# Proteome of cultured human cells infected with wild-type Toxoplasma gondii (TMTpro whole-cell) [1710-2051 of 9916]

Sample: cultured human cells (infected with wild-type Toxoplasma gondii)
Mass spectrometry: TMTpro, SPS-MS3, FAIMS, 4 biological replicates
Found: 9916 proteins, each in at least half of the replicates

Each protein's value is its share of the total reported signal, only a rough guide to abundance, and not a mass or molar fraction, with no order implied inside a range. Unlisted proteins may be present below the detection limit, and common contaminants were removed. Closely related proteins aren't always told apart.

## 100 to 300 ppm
Adhesion G protein-coupled receptor E5 (ADGRE5) from Homo sapiens
Protein AHNAK2 (AHNAK2) from Homo sapiens
A-kinase anchor protein 1, mitochondrial (AKAP1) from Homo sapiens
A-kinase anchor protein 12 (AKAP12) from Homo sapiens
A-kinase anchor protein 8 (AKAP8) from Homo sapiens
4-trimethylaminobutyraldehyde dehydrogenase (ALDH9A1) from Homo sapiens
Aly/REF export factor (ALYREF) from Homo sapiens
Ankyrin repeat and LEM domain-containing protein 2 (ANKLE2) from Homo sapiens
Anillin (ANLN) from Homo sapiens
Acidic leucine-rich nuclear phosphoprotein 32 family member A (ANP32A) from Homo sapiens
Annexin A1 (ANXA1) from Homo sapiens
AP-2 complex subunit alpha-1 (AP2A1) from Homo sapiens
Adipocyte plasma membrane-associated protein (APMAP) from Homo sapiens
ADP-ribosylation factor 1 (ARF1/ARF3) from Homo sapiens
Rho GTPase-activating protein 1 (ARHGAP1) from Homo sapiens
Argininosuccinate synthase (ASS1) from Homo sapiens
V-type proton ATPase subunit B, brain isoform (ATP6V1B2) from Homo sapiens
Transcriptional regulator ATRX (ATRX) from Homo sapiens
Aurora kinase B (AURKB) from Homo sapiens
Ribosome biogenesis protein BMS1 homolog (BMS1) from Homo sapiens
Adenylyl cyclase-associated protein 1 (CAP1) from Homo sapiens
Hsp90 co-chaperone Cdc37 (CDC37) from Homo sapiens
Cell division control protein 42 homolog (CDC42) from Homo sapiens
Borealin (CDCA8) from Homo sapiens
CDK5 regulatory subunit-associated protein 3 (CDK5RAP3) from Homo sapiens
CUGBP Elav-like family member 1 (CELF1) from Homo sapiens
Cofilin-2 (CFL2) from Homo sapiens
Chromatin assembly factor 1 subunit A (CHAF1A) from Homo sapiens
Chromodomain-helicase-DNA-binding protein 3 (CHD3) from Homo sapiens
Calponin-2 (CNN2) from Homo sapiens
Protein canopy homolog 2 (CNPY2) from Homo sapiens
Cytochrome c oxidase assembly factor 3 homolog, mitochondrial (COA3) from Homo sapiens
Cleavage and polyadenylation specificity factor subunit 1 (CPSF1) from Homo sapiens
Cold shock domain-containing protein E1 (CSDE1) from Homo sapiens
Cleavage stimulation factor subunit 2 tau variant (CSTF2T) from Homo sapiens
Transcriptional repressor CTCF (CTCF) from Homo sapiens
RNA polymerase-associated protein CTR9 homolog (CTR9) from Homo sapiens
Cathepsin D (CTSD) from Homo sapiens
Cytochrome c1, heme protein, mitochondrial (CYC1) from Homo sapiens
Probable ATP-dependent RNA helicase DDX56 (DDX56) from Homo sapiens
Probable ATP-dependent RNA helicase DHX37 (DHX37) from Homo sapiens
DNA methyltransferase 1-associated protein 1 (DMAP1) from Homo sapiens
DnaJ homolog subfamily B member 11 (DNAJB11) from Homo sapiens
Mitochondrial import inner membrane translocase subunit TIM14 (DNAJC19) from Homo sapiens
Destrin (DSTN) from Homo sapiens
Histone-lysine N-methyltransferase EHMT1 (EHMT1) from Homo sapiens
Eukaryotic translation initiation factor 3 subunit B (EIF3B) from Homo sapiens
Eukaryotic translation initiation factor 3 subunit E (EIF3E) from Homo sapiens
Eukaryotic translation initiation factor 5 (EIF5) from Homo sapiens
Endoplasmic reticulum membrane protein complex subunit 7 (EMC7) from Homo sapiens
Endoplasmic reticulum resident protein 44 (ERP44) from Homo sapiens
ESF1 homolog (ESF1) from Homo sapiens
Extended synaptotagmin-2 (ESYT2) from Homo sapiens
Squalene synthase (FDFT1) from Homo sapiens
N-acetylgalactosaminyltransferase 7 (GALNT7) from Homo sapiens
2-amino-3-ketobutyrate coenzyme A ligase, mitochondrial (GCAT) from Homo sapiens
Stalled ribosome sensor GCN1 (GCN1) from Homo sapiens
Lactoylglutathione lyase (GLO1) from Homo sapiens
Cytokine-like nuclear factor N-PAC (GLYR1) from Homo sapiens
Guanine nucleotide-binding protein-like 3-like protein (GNL3L) from Homo sapiens
Golgin subfamily A member 4 (GOLGA4) from Homo sapiens
Gelsolin (GSN) from Homo sapiens
Glutathione S-transferase P (GSTP1) from Homo sapiens
Histone H2A type 1-C (H2AC6/H2AC25/H2AC4/…) from Homo sapiens
Histidine--tRNA ligase, mitochondrial (HARS2) from Homo sapiens
Beta-hexosaminidase subunit beta (HEXB) from Homo sapiens
4-hydroxyphenylpyruvate dioxygenase-like protein (HPDL) from Homo sapiens
Gamma-interferon-inducible lysosomal thiol reductase (IFI30) from Homo sapiens
2-hydroxyacyl-CoA lyase 2 (ILVBL) from Homo sapiens
U3 small nucleolar ribonucleoprotein protein IMP4 (IMP4) from Homo sapiens
Iron-sulfur cluster assembly enzyme ISCU (ISCU) from Homo sapiens
Interferon-stimulated 20 kDa exonuclease-like 2 (ISG20L2) from Homo sapiens
Lysine-specific histone demethylase 1A (KDM1A) from Homo sapiens
Histone-lysine N-methyltransferase 2A (KMT2A) from Homo sapiens
Lysine-rich nucleolar protein 1 (KNOP1) from Homo sapiens
KRR1 small subunit processome component homolog (KRR1) from Homo sapiens
La-related protein 4 (LARP4) from Homo sapiens
Inner nuclear membrane protein Man1 (LEMD3) from Homo sapiens
Protein LLP homolog (LLPH) from Homo sapiens
Vesicular integral-membrane protein VIP36 (LMAN2) from Homo sapiens
Methyl-CpG binding domain protein 3 (MBD3) from Homo sapiens
Cell surface glycoprotein MUC18 (MCAM) from Homo sapiens
DNA replication licensing factor MCM4 (MCM4) from Homo sapiens
LRP chaperone MESD (MESD) from Homo sapiens
Microfibrillar-associated protein 1 (MFAP1) from Homo sapiens
Protein MIX23 (MIX23) from Homo sapiens
Methylmalonyl-CoA mutase, mitochondrial (MMUT) from Homo sapiens
Large ribosomal subunit protein bL21m (MRPL21) from Homo sapiens
Large ribosomal subunit protein uL3m (MRPL3) from Homo sapiens
Large ribosomal subunit protein mL50 (MRPL50) from Homo sapiens
Large ribosomal subunit protein mL62 (MRPL58) from Homo sapiens
Small ribosomal subunit protein mS26 (MRPS26) from Homo sapiens
Large ribosomal subunit protein mL65 (MRPS30) from Homo sapiens
Bifunctional methylenetetrahydrofolate dehydrogenase/cyclohydrolase, mitochondrial (MTHFD2) from Homo sapiens
Metaxin-2 (MTX2) from Homo sapiens
BOS complex subunit NCLN (NCLN) from Homo sapiens
Nuclear receptor coactivator 5 (NCOA5) from Homo sapiens
Nuclear receptor corepressor 1 (NCOR1) from Homo sapiens
Nuclear receptor corepressor 2 (NCOR2) from Homo sapiens
Nucleoporin NDC1 (NDC1) from Homo sapiens
NADH dehydrogenase [ubiquinone] iron-sulfur protein 8, mitochondrial (NDUFS8) from Homo sapiens
NADH dehydrogenase [ubiquinone] flavoprotein 1, mitochondrial (NDUFV1) from Homo sapiens
MKI67 FHA domain-interacting nucleolar phosphoprotein (NIFK) from Homo sapiens
Nucleolar protein 6 (NOL6) from Homo sapiens
H/ACA ribonucleoprotein complex subunit 3 (NOP10) from Homo sapiens
Nucleolar protein 14 (NOP14) from Homo sapiens
NPC intracellular cholesterol transporter 2 (NPC2) from Homo sapiens
NAD(P)H dehydrogenase [quinone] 1 (NQO1) from Homo sapiens
Histone-lysine N-methyltransferase NSD3 (NSD3) from Homo sapiens
RNA cytosine C(5)-methyltransferase NSUN2 (NSUN2) from Homo sapiens
FMR1-interacting protein NUFIP2 (NUFIP2) from Homo sapiens
Nuclear pore complex protein Nup155 (NUP155) from Homo sapiens
Nuclear pore complex protein Nup50 (NUP50) from Homo sapiens
Nuclear pore complex protein Nup85 (NUP85) from Homo sapiens
Obg-like ATPase 1 (OLA1) from Homo sapiens
Bifunctional phosphoribosylaminoimidazole carboxylase/phosphoribosylaminoimidazole succinocarboxamide synthetase (PAICS) from Homo sapiens
6-phosphogluconate dehydrogenase, decarboxylating (PGD) from Homo sapiens
Procollagen-lysine,2-oxoglutarate 5-dioxygenase 1 (PLOD1) from Homo sapiens
GDP-fucose protein O-fucosyltransferase 1 (POFUT1) from Homo sapiens
Polymerase delta-interacting protein 2 (POLDIP2) from Homo sapiens
NADPH--cytochrome P450 reductase (POR) from Homo sapiens
Inorganic pyrophosphatase 2, mitochondrial (PPA2) from Homo sapiens
Suppressor of SWI4 1 homolog (PPAN) from Homo sapiens
Peroxiredoxin-6 (PRDX6) from Homo sapiens
Proteasome subunit alpha type-4 (PSMA4) from Homo sapiens
26S proteasome non-ATPase regulatory subunit 1 (PSMD1) from Homo sapiens
26S proteasome non-ATPase regulatory subunit 2 (PSMD2) from Homo sapiens
Pentatricopeptide repeat-containing protein 1, mitochondrial (PTCD1) from Homo sapiens
Small ribosomal subunit protein mS39 (PTCD3) from Homo sapiens
Parathymosin (PTMS) from Homo sapiens
Poliovirus receptor (PVR) from Homo sapiens
Double-strand-break repair protein rad21 homolog (RAD21) from Homo sapiens
Ras-related protein Ral-A (RALA) from Homo sapiens
RNA-binding protein 10 (RBM10) from Homo sapiens
Splicing factor 45 (RBM17) from Homo sapiens
RNA-binding protein 6 (RBM6) from Homo sapiens
Replication factor C subunit 2 (RFC2) from Homo sapiens
E3 ubiquitin-protein ligase BRE1B (RNF40) from Homo sapiens
Roundabout homolog 1 (ROBO1) from Homo sapiens
Large ribosomal subunit protein eL13 (RPL13) from Homo sapiens
Large ribosomal subunit protein eL38 (RPL38) from Homo sapiens
Ribosomal protein uL30-like (RPL7L1) from Homo sapiens
Large ribosomal subunit protein P2 (RPLP2) from Homo sapiens
Regulation of nuclear pre-mRNA domain-containing protein 2 (RPRD2) from Homo sapiens
Small ribosomal subunit protein eS21 (RPS21) from Homo sapiens
Small ribosomal subunit protein uS14 (RPS29) from Homo sapiens
Ribosomal RNA processing protein 1 homolog A (RRP1) from Homo sapiens
Phosphatidylinositol-3-phosphatase SAC1 (SACM1L) from Homo sapiens
SUMO-activating enzyme subunit 1 (SAE1) from Homo sapiens
Histone deacetylase complex subunit SAP18 (SAP18) from Homo sapiens
Serine--tRNA ligase, mitochondrial (SARS2) from Homo sapiens
Spliceosome associated factor 3, U4/U6 recycling protein (SART3) from Homo sapiens
Septin-9 (SEPTIN9) from Homo sapiens
Splicing factor 3A subunit 2 (SF3A2) from Homo sapiens
14-3-3 protein sigma (SFN) from Homo sapiens
Solute carrier family 12 member 2 (SLC12A2) from Homo sapiens
Electrogenic aspartate/glutamate antiporter SLC25A13, mitochondrial (SLC25A13) from Homo sapiens
Mitochondrial thiamine pyrophosphate carrier (SLC25A19) from Homo sapiens
SWI/SNF-related matrix-associated actin-dependent regulator of chromatin subfamily A member 1 (SMARCA1) from Homo sapiens
WD40 repeat-containing protein SMU1 (SMU1) from Homo sapiens
Small nuclear ribonucleoprotein F (SNRPF) from Homo sapiens
Sterol O-acyltransferase 1 (SOAT1) from Homo sapiens
Signal recognition particle 14 kDa protein (SRP14) from Homo sapiens
Serine/arginine-rich splicing factor 7 (SRSF7) from Homo sapiens
Hsc70-interacting protein (ST13/ST13P5/ST13P4) from Homo sapiens
Stathmin (STMN1) from Homo sapiens
Syntaxin-binding protein 3 (STXBP3) from Homo sapiens
Activated RNA polymerase II transcriptional coactivator p15 (SUB1) from Homo sapiens
SUN domain-containing protein 1 (SUN1) from Homo sapiens
Polycomb protein SUZ12 (SUZ12) from Homo sapiens
Nesprin-2 (SYNE2) from Homo sapiens
Synaptojanin-2-binding protein (SYNJ2BP) from Homo sapiens
FAST kinase domain-containing protein 4 (TBRG4) from Homo sapiens
Transcription factor A, mitochondrial (TFAM) from Homo sapiens
Dimethyladenosine transferase 2, mitochondrial (TFB2M) from Homo sapiens
chorismate synthase (TGGT1_201380) from Toxoplasma gondii
Rab GDP dissociation inhibitor (TGGT1_202380) from Toxoplasma gondii
Uncharacterized protein (TGGT1_203780) from Toxoplasma gondii
Nrap protein (TGGT1_207720) from Toxoplasma gondii
Putative MC family transporter (TGGT1_208790) from Toxoplasma gondii
PUB domain-containing protein (TGGT1_209100) from Toxoplasma gondii
RNA recognition motif-containing protein (TGGT1_209850) from Toxoplasma gondii
Putative activator of hsp90 ATPase (TGGT1_210800) from Toxoplasma gondii
C3H1-type domain-containing protein (TGGT1_212220) from Toxoplasma gondii
Uncharacterized protein (TGGT1_212270) from Toxoplasma gondii
Uncharacterized protein (TGGT1_212770) from Toxoplasma gondii
Ubiquitin family protein (TGGT1_212820) from Toxoplasma gondii
Eukaryotic translation initiation factor 3 subunit M (TGGT1_217820) from Toxoplasma gondii
Zinc finger, zz type domain-containing protein (TGGT1_219150) from Toxoplasma gondii
DEAD/DEAH box RNA helicase family protein (TGGT1_219200) from Toxoplasma gondii
NADPH--hemoprotein reductase (TGGT1_219630) from Toxoplasma gondii
Cell cycle regulator protein (TGGT1_221490) from Toxoplasma gondii
Coatomer subunit delta (TGGT1_221522) from Toxoplasma gondii
Uncharacterized protein (TGGT1_222100) from Toxoplasma gondii
Transmembrane protein (TGGT1_222300) from Toxoplasma gondii
AMP-binding enzyme (TGGT1_224890) from Toxoplasma gondii
Putative proteasome (Prosome, macropain) 26S subunit, non-ATPase, 9 (TGGT1_225580) from Toxoplasma gondii
Ser/Thr phosphatase family protein (TGGT1_226072) from Toxoplasma gondii
PH domain-containing protein (TGGT1_226340) from Toxoplasma gondii
Dense granule protein GRA3 (TGGT1_227280) from Toxoplasma gondii
Uncharacterized protein (TGGT1_230180) from Toxoplasma gondii
Protein kinase (TGGT1_231070) from Toxoplasma gondii
CW-type Zinc Finger protein (TGGT1_232370) from Toxoplasma gondii
Uncharacterized protein (TGGT1_232550) from Toxoplasma gondii
KOW motif domain-containing protein (TGGT1_233000) from Toxoplasma gondii
Not1 N-terminal domain, CCR4-Not complex component protein (TGGT1_233020) from Toxoplasma gondii
AP2 domain transcription factor AP2VIII-2 (TGGT1_233120) from Toxoplasma gondii
Nuclear transport factor 2 (TGGT1_233350) from Toxoplasma gondii
DNA polymerase epsilon subunit B protein (TGGT1_233820) from Toxoplasma gondii
Uncharacterized protein (TGGT1_235420) from Toxoplasma gondii
deoxyhypusine synthase (TGGT1_235620) from Toxoplasma gondii
Putative zinc finger (C-x8-C-x5-C-x3-H)-2 (TGGT1_236840) from Toxoplasma gondii
Uncharacterized protein (TGGT1_237290) from Toxoplasma gondii
Glutaredoxin domain-containing protein (TGGT1_238070) from Toxoplasma gondii
Pescadillo homolog (TGGT1_239790) from Toxoplasma gondii
Ribosome biogenesis protein NSA2 homolog (TGGT1_242800) from Toxoplasma gondii
Myosin H (TGGT1_243250) from Toxoplasma gondii
histone acetyltransferase (TGGT1_243440) from Toxoplasma gondii
Uncharacterized protein (TGGT1_243460) from Toxoplasma gondii
Cof family hydrolase subfamily protein (TGGT1_243910) from Toxoplasma gondii
Putative eukaryotic initiation factor-5 (TGGT1_244650) from Toxoplasma gondii
DNA-directed RNA polymerase subunit (TGGT1_244880) from Toxoplasma gondii
DnaJ domain-containing protein (TGGT1_246340) from Toxoplasma gondii
Cytochrome c1, heme protein (TGGT1_246540) from Toxoplasma gondii
DNA-directed RNA polymerase I subunit RPA12 (TGGT1_250060) from Toxoplasma gondii
Uncharacterized protein (TGGT1_250700) from Toxoplasma gondii
START-2 domain protein (TGGT1_252430) from Toxoplasma gondii
Phospholipase/carboxylesterase (TGGT1_254690) from Toxoplasma gondii
Inhibitor of cysteine protease 1 (TGGT1_257380) from Toxoplasma gondii
Homocysteine s-methyltransferase domain-containing protein (TGGT1_257750) from Toxoplasma gondii
Rhoptry neck protein RON1 (TGGT1_258360) from Toxoplasma gondii
Eukaryotic translation initiation factor 2A (TGGT1_258740) from Toxoplasma gondii
Uncharacterized protein (TGGT1_258970) from Toxoplasma gondii
orotate phosphoribosyltransferase (TGGT1_259660) from Toxoplasma gondii
Alveolin domain containing intermediate filament IMC14 (TGGT1_260540) from Toxoplasma gondii
IMC sub-compartment protein ISP1 (TGGT1_260820) from Toxoplasma gondii
Creatinase domain-containing protein (TGGT1_261600) from Toxoplasma gondii
Uncharacterized protein (TGGT1_261650) from Toxoplasma gondii
Calmodulin (TGGT1_262010) from Toxoplasma gondii
Putative U1 snRNP-associated protein Usp106 (TGGT1_262960) from Toxoplasma gondii
Citrate synthase (TGGT1_263130) from Toxoplasma gondii
Myosin D (TGGT1_263180) from Toxoplasma gondii
Uncharacterized protein (TGGT1_263850) from Toxoplasma gondii
Uncharacterized protein (TGGT1_263990) from Toxoplasma gondii
Uncharacterized protein (TGGT1_265150) from Toxoplasma gondii
Uncharacterized protein (TGGT1_265180) from Toxoplasma gondii
Co-chaperone GrpE protein (TGGT1_265220) from Toxoplasma gondii
Uncharacterized protein (TGGT1_265840) from Toxoplasma gondii
FHA domain-containing protein (TGGT1_267600) from Toxoplasma gondii
Dynamin-related protein DRPA (TGGT1_267800) from Toxoplasma gondii
Mov34/MPN/PAD-1 family protein (TGGT1_269250) from Toxoplasma gondii
Arginyl-tRNA synthetase (TGGT1_270690) from Toxoplasma gondii
Poly [ADP-ribose] polymerase (TGGT1_270840) from Toxoplasma gondii
NUC153 domain-containing protein (TGGT1_271100) from Toxoplasma gondii
Coatomer subunit gamma (TGGT1_273370) from Toxoplasma gondii
Transmembrane protein (TGGT1_273770) from Toxoplasma gondii
Hsp70-binding protein 1 (TGGT1_273905) from Toxoplasma gondii
Putative replication factor C subunit 5 (TGGT1_273950) from Toxoplasma gondii
Small nuclear ribonucleoprotein E (TGGT1_275750) from Toxoplasma gondii
Adenylosuccinate synthetase (TGGT1_279450) from Toxoplasma gondii
KH domain protein (TGGT1_280370) from Toxoplasma gondii
hydroxyacylglutathione hydrolase (TGGT1_281630) from Toxoplasma gondii
S1/P1 nuclease (TGGT1_285180) from Toxoplasma gondii
Uncharacterized protein (TGGT1_287480) from Toxoplasma gondii
PUL domain-containing protein (TGGT1_288210) from Toxoplasma gondii
Hook C-terminal domain-containing protein (TGGT1_289100) from Toxoplasma gondii
Heat shock protein HSP29 (TGGT1_289600) from Toxoplasma gondii
Phosphatidylethanolamine-binding protein (TGGT1_290300) from Toxoplasma gondii
GCC2 and GCC3 domain-containing protein (TGGT1_292020) from Toxoplasma gondii
Transmembrane protein (TGGT1_293440) from Toxoplasma gondii
Translocation protein SEC62 (TGGT1_293570) from Toxoplasma gondii
Dynein heavy chain, cytoplasmic (TGGT1_294550) from Toxoplasma gondii
Alpha-carbonic anhydrase domain-containing protein (TGGT1_297070) from Toxoplasma gondii
Putative myosin light chain 2 (TGGT1_297470) from Toxoplasma gondii
Transmembrane protein (TGGT1_299780) from Toxoplasma gondii
Aminotransferase, class V superfamily protein (TGGT1_300120) from Toxoplasma gondii
Spindle assembly abnormal protein 6 N-terminal domain-containing protein (TGGT1_301420) from Toxoplasma gondii
non-specific serine/threonine protein kinase (TGGT1_304740) from Toxoplasma gondii
Serine/threonine specific protein phosphatase (TGGT1_304955) from Toxoplasma gondii
Ribokinase (TGGT1_305030) from Toxoplasma gondii
SGS domain-containing protein (TGGT1_305820) from Toxoplasma gondii
RNA recognition motif-containing protein (TGGT1_305850) from Toxoplasma gondii
NADH-ubiquinone reductase complex 1 MLRQ subunit (TGGT1_306670) from Toxoplasma gondii
Uncharacterized protein (TGGT1_307810) from Toxoplasma gondii
6-phosphogluconate dehydrogenase, decarboxylating (TGGT1_307850) from Toxoplasma gondii
DEAD/DEAH box helicase domain-containing protein (TGGT1_309570) from Toxoplasma gondii
Transmembrane protein (TGGT1_310180) from Toxoplasma gondii
HEAT repeat-containing protein 1 (TGGT1_311030) from Toxoplasma gondii
Leucine rich repeat protein (TGGT1_313370) from Toxoplasma gondii
Uncharacterized protein (TGGT1_313380) from Toxoplasma gondii
Uncharacterized protein (TGGT1_314070) from Toxoplasma gondii
Putative eukaryotic initiation factor-4E (TGGT1_315150) from Toxoplasma gondii
DnaJ domain-containing protein (TGGT1_315690) from Toxoplasma gondii
tRNA nucleotidyltransferase/poly(A) polymerase family protein (TGGT1_315810) from Toxoplasma gondii
Inner membrane complex protein 22 (TGGT1_316340) from Toxoplasma gondii
SAG-related sequence SRS17B (TGGT1_319350) from Toxoplasma gondii
Splicing factor SF2 (TGGT1_319530) from Toxoplasma gondii
Uncharacterized protein (TGGT1_320010) from Toxoplasma gondii
KH domain protein (TGGT1_320080) from Toxoplasma gondii
Ribosome biogenesis regulatory protein (TGGT1_320450) from Toxoplasma gondii
Myb family DNA-binding domain-containing protein (TGGT1_321450) from Toxoplasma gondii
Nucleolysin TIAR (TIAL1) from Homo sapiens
Mitochondrial import inner membrane translocase subunit TIM50 (TIMM50) from Homo sapiens
Tight junction protein 1 (TJP1) from Homo sapiens
Thioredoxin-related transmembrane protein 1 (TMX1) from Homo sapiens
DNA topoisomerase 2-binding protein 1 (TOPBP1) from Homo sapiens
Torsin-1A-interacting protein 1 (TOR1AIP1) from Homo sapiens
Tropomyosin 1 (TPM1) from Homo sapiens
Cytochrome b-c1 complex subunit Rieske, mitochondrial (UQCRFS1/UQCRFS1P1) from Homo sapiens
Ubiquitin carboxyl-terminal hydrolase 39 (USP39) from Homo sapiens
Zinc finger CCCH domain-containing protein 11A (ZC3H11A) from Homo sapiens
Zinc finger CCCH domain-containing protein 13 (ZC3H13) from Homo sapiens
Zinc finger CCCH-type antiviral protein 1 (ZC3HAV1) from Homo sapiens

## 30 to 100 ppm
Citron Rho-interacting kinase (CIT) from Homo sapiens
Aspartate--tRNA ligase, cytoplasmic (DARS1) from Homo sapiens
Pre-mRNA-splicing factor ATP-dependent RNA helicase PRP16 (DHX38) from Homo sapiens
Protein diaphanous homolog 1 (DIAPH1) from Homo sapiens
Eukaryotic translation initiation factor 5A-1 (EIF5A/EIF5A2/EIF5AL1) from Homo sapiens
Large ribosomal subunit protein uL15m (MRPL15) from Homo sapiens
Large ribosomal subunit protein mL66 (MRPS18A) from Homo sapiens
ADP-ribose pyrophosphatase, mitochondrial (NUDT9) from Homo sapiens
Nucleoporin NUP35 (NUP35) from Homo sapiens
Pogo transposable element with ZNF domain (POGZ) from Homo sapiens
Sodium- and chloride-dependent creatine transporter 1 (SLC6A8) from Homo sapiens
Serine/arginine-rich splicing factor 5 (SRSF5) from Homo sapiens
RRP12 HEAT domain-containing protein (TGGT1_202980) from Toxoplasma gondii
ER membrane protein complex subunit 1 (TGGT1_205740) from Toxoplasma gondii
Dihydrolipoamide acetyltransferase component of pyruvate dehydrogenase complex (TGGT1_206610) from Toxoplasma gondii
Phospholipase/carboxylesterase (TGGT1_228290) from Toxoplasma gondii
Transmembrane protein (TGGT1_230510) from Toxoplasma gondii
Uncharacterized protein (TGGT1_235380) from Toxoplasma gondii
non-specific serine/threonine protein kinase (TGGT1_240090) from Toxoplasma gondii
Myosin C (TGGT1_255190) from Toxoplasma gondii
Uncharacterized protein (TGGT1_270010) from Toxoplasma gondii
Cwf18 pre-mRNA splicing factor protein (TGGT1_279430) from Toxoplasma gondii
MA3 domain-containing protein (TGGT1_286750) from Toxoplasma gondii
SPRY domain-containing protein (TGGT1_290270) from Toxoplasma gondii
Gamma interferon inducible lysosomal thiol reductase (GILT) protein (TGGT1_291600) from Toxoplasma gondii
Uncharacterized protein (TGGT1_314480) from Toxoplasma gondii
HEAT repeat-containing protein (TGGT1_315670) from Toxoplasma gondii
DNA sliding clamp PCNA (TGGT1_320110) from Toxoplasma gondii
Zinc finger C3H1 domain-containing protein (ZFC3H1) from Homo sapiens